# ATXN7L3B Ataxin 7 like 3B, Chlorocebus sabaeus

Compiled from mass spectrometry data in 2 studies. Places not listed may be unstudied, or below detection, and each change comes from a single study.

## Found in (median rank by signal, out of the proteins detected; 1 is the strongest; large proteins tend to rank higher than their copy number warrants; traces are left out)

- COS-7 cells  #2400 of 7900 (1 study)
- Vero E6 cells  #3800 of 6100 (1 study)
- Vero E6 cells (Chlorocebus sabaeus with Severe acute respiratory syndrome coronavirus 2)  #4100 of 6100 (1 study)